# SCO6445 Putative inositol monophosphatase in Streptomyces coelicolor

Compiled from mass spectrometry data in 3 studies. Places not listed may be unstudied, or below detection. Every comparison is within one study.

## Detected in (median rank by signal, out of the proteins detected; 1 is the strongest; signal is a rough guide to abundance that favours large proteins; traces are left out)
cultured cells [rank 1000 of 1800 (3 studies, 620 to 1400)]

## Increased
Streptomyces coelicolor colonies grown on SFM agar | strain 2H1I vs wild type | 2.1x (n=3)
Streptomyces coelicolor colonies grown on SFM agar | strain 9H1A vs wild type | 2.5x (n=3)